**beta-Glutamic acid**

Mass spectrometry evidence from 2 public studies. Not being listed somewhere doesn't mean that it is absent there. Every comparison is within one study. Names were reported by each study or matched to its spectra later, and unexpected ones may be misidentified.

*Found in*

- saliva (Homo sapiens) — 1 study
- seawater (microbial community) — 1 study
- sea ice (microbial community) — 1 study